rps7, Small ribosomal subunit protein eS7, Danio rerio

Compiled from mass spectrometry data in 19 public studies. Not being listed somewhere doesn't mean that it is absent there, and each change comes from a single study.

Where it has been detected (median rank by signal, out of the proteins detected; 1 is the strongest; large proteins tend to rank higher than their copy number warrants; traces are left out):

  PAC2 cells | rank 98 of 6400 (1 study)
  endothelial cells | rank 98 of 2000 (1 study)
  larval trunk | rank 220 of 5700 (1 study)
  embryo | rank 200 of 3800 (3 studies, 190 to 710)
  liver | rank 240 of 3000 (2 studies, 180 to 290)
  larva | rank 230 of 1300 (3 studies, 53 to 450)
  atrium | rank 510 of 5300 (1 study)
  testis | rank 260 of 1100 (1 study)
  ventricle | rank 560 of 5000 (1 study)
  brain | rank 240 of 800 (1 study)
  heart | rank 370 of 1200 (1 study)
  gastrointestinal tract | rank 590 of 1700 (1 study)
  eye | rank 790 of 1700 (2 studies, 360 to 1200)
  sperm | rank 2000 of 4700 (1 study)

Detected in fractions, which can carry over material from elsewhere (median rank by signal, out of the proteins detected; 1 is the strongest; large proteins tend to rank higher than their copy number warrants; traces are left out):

  lens, cortex | rank 230 of 1600 (1 study)
  lens, nucleus | rank 330 of 1500 (1 study)

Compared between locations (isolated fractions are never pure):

  lens of adult wild-type AB zebrafish; lens nucleus vs lens cortex: 1.7x lower (n=3)